# Escherichia coli Uncharacterized lipoprotein YafT (yafT)

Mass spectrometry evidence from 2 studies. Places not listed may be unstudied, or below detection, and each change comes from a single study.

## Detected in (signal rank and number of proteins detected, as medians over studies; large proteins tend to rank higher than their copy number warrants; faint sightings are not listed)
cultured cells: no. 1400 of 2900 (1 study)

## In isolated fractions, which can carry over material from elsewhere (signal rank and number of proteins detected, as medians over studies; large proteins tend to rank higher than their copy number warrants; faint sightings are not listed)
cultured cells, membrane vesicles, gradient fraction 10: no. 310 of 1100 (1 study)
cultured cells, membrane vesicles: no. 390 of 1500 (1 study)
cultured cells, membrane vesicles, gradient fraction 8: no. 550 of 2000 (1 study)

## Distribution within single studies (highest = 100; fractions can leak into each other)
fractions of cultured cells: membrane vesicles 100, membrane vesicles, gradient fraction 10 93, membrane vesicles, gradient fraction 8 85, membrane vesicles, gradient fraction 11 65, down to membrane vesicles, gradient fraction 3 14